== Suco SUN domain containing ossification factor in Rattus norvegicus ==

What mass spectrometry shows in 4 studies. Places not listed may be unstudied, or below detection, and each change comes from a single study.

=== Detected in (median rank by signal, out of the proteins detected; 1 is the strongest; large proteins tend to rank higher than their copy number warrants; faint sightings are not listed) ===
* INS-1E cells	no. 4100 of 10000 (1 study)
* neurointermediate lobe of pituitary	no. 4100 of 7400 (2 studies, 3700 to 4500)

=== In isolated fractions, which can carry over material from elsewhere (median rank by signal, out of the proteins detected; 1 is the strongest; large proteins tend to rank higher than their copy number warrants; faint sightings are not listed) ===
* INS-1E cells, membranes	no. 2200 of 9300 (1 study)

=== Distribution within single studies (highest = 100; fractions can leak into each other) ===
* fractions of INS-1E cells: membranes 100, whole 37, nucleus 27

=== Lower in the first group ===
* 3 days of differentiation vs undifferentiated myoblasts, in membrane-enriched fraction of rat L6 myoblast cell line differentiated into myotubes: 1.4× (n=3)
* 7-day myotubes vs undifferentiated myoblasts, in membrane-enriched fraction of rat L6 myoblast cell line differentiated into myotubes: 1.8× (n=3)

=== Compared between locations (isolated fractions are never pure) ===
* membrane fraction vs total lysate, in Rattus norvegicus INS-1E cells: 2.2× higher (n=3)